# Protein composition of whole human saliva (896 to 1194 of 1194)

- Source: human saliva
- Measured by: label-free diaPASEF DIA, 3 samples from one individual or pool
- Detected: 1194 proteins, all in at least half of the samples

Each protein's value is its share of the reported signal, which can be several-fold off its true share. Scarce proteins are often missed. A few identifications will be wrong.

gene_name	protein_id	amount (ppm)
FCGBP	Q9Y6R7	59
PLBD1	Q6P4A8	59
PRDX4	Q13162	59
NSFL1C	Q9UNZ2	59
CD44	P16070	58
SORD	Q00796	58
UPI002556DB74	UPI002556DB74	58
LSP1	P33241	58
RAD23B	P54727	58
HMGN1	P05114	58
LGALSL	Q3ZCW2	58
APEH	P13798	57
UPI00025B1F79	UPI00025B1F79	57
PPP2CA	P67775	57
SLC2A1	P11166	57
BROX	Q5VW32	57
KLK8	O60259	57
VAPA	Q9P0L0	56
COMT	P21964	56
KRT23	Q9C075	56
UPI0001E5353D	UPI0001E5353D	56
NAPA	P54920	56
STK24	Q9Y6E0	56
ATP6V1B2	P21281	55
RAB11FIP1	Q6WKZ4	55
YOD1	Q5VVQ6	55
RALA	P11233	55
TTLL12	Q14166	55
NANS	Q9NR45	55
ALAD	P13716	55
IGHV3-38	A0A0C4DH36	55
SERPING1	P05155	55
MGLL	Q99685	55
GM2A	P17900	54
UPI000005135F	UPI000005135F	54
C1QC	P02747	54
GGCT	O75223	54
EIF4G1	Q04637	54
CHI3L1	P36222	54
PI3	P19957	53
PSMA2	P25787	53
HNRNPA3	P51991	53
DLST	P36957	53
ATP5F1C	P36542	52
FN1	P02751	52
HRG	P04196	52
UPI0001DDC5E8	UPI0001DDC5E8	52
DLD	P09622	52
UPI0000051360	UPI0000051360	52
UPI00290B687F	UPI00290B687F	51
UPI0005E428B1	UPI0005E428B1	51
DCTN2	Q13561	51
PMVK	Q15126	51
EIF2S1	P05198	51
EIF4H	Q15056	51
ACO2	Q99798	51
IL36RN	Q9UBH0	51
UPI0001E54B31	UPI0001E54B31	51
EIF3J	O75822	51
EPRS1	P07814	51
HYOU1	Q9Y4L1	50
TFF1	P04155	50
GARS1	P41250	50
IMPA1	P29218	50
SPINT1	O43278	50
RARS1	P54136	50
HSPB8	Q9UJY1	50
HK3	P52790	50
FLII	Q13045	49
SARS1	P49591	49
ATIC	P31939	49
CTTN	Q14247	49
PSMC2	P35998	49
RPS28	P62857	49
LMNB2	Q03252	49
TJP1	Q07157	49
PHB2	Q99623	48
TOMM70	O94826	48
APOB	P04114	48
TOR1AIP1	Q5JTV8	48
AKR1C1	Q04828	48
CDC37	Q16543	48
UPI0000051352	UPI0000051352	48
YBX1	P67809	48
SELENBP1	Q13228	48
NDUFB10	O96000	48
RAB14	P61106	48
PFKL	P17858	48
FERMT3	Q86UX7	48
LSM3	P62310	48
EPB41	P11171	48
EIF3A	Q14152	47
TXNDC12	O95881	47
AK4	P27144	47
BICDL2	A1A5D9	47
HSPA4L	O95757	47
C9	P02748	47
LETM1	O95202	47
SDCBP	O00560	46
CSK	P41240	46
ATP5PB	P24539	46
SPTBN1	Q01082	46
HTRA1	Q92743	46
DPP3	Q9NY33	46
RAB25	P57735	46
TAF15	Q92804	46
HMOX2	P30519	46
PSMC6	P62333	45
FLOT1	O75955	45
C4BPA	P04003	45
CHAD	O15335	45
SHMT1	P34896	45
SNX1	Q13596	45
PSMB5	P28074	45
RPS10	P46783	45
UGDH	O60701	45
VPS29	Q9UBQ0	45
LARS1	Q9P2J5	45
STXBP2	Q15833	45
EIF3I	Q13347	45
EML2	O95834	45
UPI0029115FE7	UPI0029115FE7	44
ILF3	Q12906	44
F2	P00734	44
DDT	P30046	44
FCGR3B	O75015	44
CTSL	P07711	44
KRT31	Q15323	44
LMAN2	Q12907	43
ANP32E	Q9BTT0	43
MARCKS	P29966	43
IMPDH2	P12268	43
GSTK1	Q9Y2Q3	43
UPI0001F89664	UPI0001F89664	43
NAP1L4	Q99733	43
RPL28	P46779	43
HADHA	P40939	43
MTHFD1	P11586	43
FDPS	P14324	42
CYBB	P04839	42
ACP1	P24666	42
YARS1	P54577	42
BST1	Q10588	42
PROM1	O43490	42
SEC23A	Q15436	42
HSD17B4	P51659	42
PSMB1	P20618	41
PGM1	P36871	41
MYO6	Q9UM54	41
CCT5	P48643	41
VAPB	O95292	41
SPTB	P11277	41
CFP	P27918	41
MTCH2	Q9Y6C9	40
HNRNPH3	P31942	40
HADH	Q16836	40
PSMD1	Q99460	40
RDX	P35241	40
OXSR1	O95747	40
GMFG	O60234	39
TXNDC5	Q8NBS9	39
HARS1	P12081	39
NUDT5	Q9UKK9	39
MGAM	O43451	39
ARF3	P61204	39
TMPO	P42166	38
PFKP	Q01813	38
ARHGEF10L	Q9HCE6	38
GATD3B	A0A0B4J2D5	38
PYGB	P11216	38
ACTBL2	Q562R1	38
WARS1	P23381	38
ETFA	P13804	37
DNER	Q8NFT8	37
PSMA3	P25788	37
ACAT2	Q9BWD1	37
CXCL5	P42830	37
RPS15	P62841	37
PAK2	Q13177	37
UPI00025836BC	UPI00025836BC	36
PPP1CA	P62136	36
mce	F9N3E9	36
YBX3	P16989	36
CPNE1	Q99829	36
ACAA2	P42765	36
FAM83H	Q6ZRV2	36
TM9SF3	Q9HD45	35
ARF6	P62330	35
HLA-C	P10321	35
NDUFA8	P51970	35
LRRFIP1	Q32MZ4	35
RAB1B	Q9H0U4	35
SNRPB	P14678	34
UPI00232DF6D7	UPI00232DF6D7	34
TPD52L1	Q16890	34
SERPINF1	P36955	34
FLOT2	Q14254	34
POR	P16435	33
DDX1	Q92499	33
BAG3	O95817	32
LMAN1	P49257	32
SNX9	Q9Y5X1	32
LAMTOR1	Q6IAA8	32
ECH1	Q13011	32
ACAA1	P09110	32
UPI0000051345	UPI0000051345	32
GYG1	P46976	32
NDUFS6	O75380	32
EFHD2	Q96C19	31
GLG1	Q92896	31
SEPTIN2	Q15019	31
LRRC47	Q8N1G4	31
CHCHD3	Q9NX63	31
MEMO1	Q9Y316	31
RPS24	P62847	31
NCL	P19338	31
MSLN	Q13421	31
MPP7	Q5T2T1	30
PPP1CB	P62140	30
UPI00000517B3	UPI00000517B3	30
COPZ1	P61923	30
MYO18A	Q92614	30
FAM114A1	Q8IWE2	30
AKR7A2	O43488	30
CD2AP	Q9Y5K6	30
SPTA1	P02549	30
UPI0001BEE053	UPI0001BEE053	30
RPL30	P62888	29
NDUFV2	P19404	29
UPI0001BEE156	UPI0001BEE156	29
CMAS	Q8NFW8	29
BAIAP2	Q9UQB8	29
DHX9	Q08211	29
ILVBL	A1L0T0	29
C11orf54	Q9H0W9	29
KLK6	Q92876	28
CCL28	Q9NRJ3	28
HDLBP	Q00341	28
FKBP4	Q02790	28
HSD17B10	Q99714	28
PSMD3	O43242	28
GORASP2	Q9H8Y8	28
BANF1	O75531	27
TJP2	Q9UDY2	27
NCF1B	A6NI72	27
NIT2	Q9NQR4	27
SAMD9	Q5K651	26
COPS8	Q99627	26
SH3BGRL2	Q9UJC5	26
ALDH7A1	P49419	26
AIMP1	Q12904	26
COPB1	P53618	26
ACLY	P53396	25
XPNPEP1	Q9NQW7	25
SNCA	P37840	25
SEPTIN8	Q92599	25
PTPN6	P29350	24
CSE1L	P55060	24
NT5C3A	Q9H0P0	24
UPI00000E4926	UPI00000E4926	24
ANXA7	P20073	23
NDUFA5	Q16718	23
DNAJB11	Q9UBS4	23
UPI000258364E	UPI000258364E	23
ESYT1	Q9BSJ8	23
EIF2S2	P20042	22
UPI000F7A67DD	UPI000F7A67DD	22
PFDN1	O60925	22
SDR16C5	Q8N3Y7	22
UNC13D	Q70J99	21
STK38L	Q9Y2H1	20
TIMM9	Q9Y5J7	20
NUMA1	Q14980	19
CORO7	P57737	19
ANK1	P16157	18
PYM1	Q9BRP8	17
PFDN5	Q99471	17
PLXNB2	O15031	17
PHPT1	Q9NRX4	16
OTUB1	Q96FW1	16
DYNLRB1	Q9NP97	16
PPP1R7	Q15435	15
TREX2	Q9BQ50	15
PEPD	P12955	15
ADSS2	P30520	15
NQO1	P15559	15
PDCD5	O14737	14
RAB1A	P62820	14
DNAH9	Q9NYC9	13
SCFD1	Q8WVM8	13
APOBR	Q0VD83	11
NARS1	O43776	11
GALNT1	Q10472	11
NNT	Q13423	11
DDI2	Q5TDH0	10
STMN1	P16949	9.1
STRAP	Q9Y3F4	8.7
ATP6V1E1	P36543	8.4
ADRM1	Q16186	7.3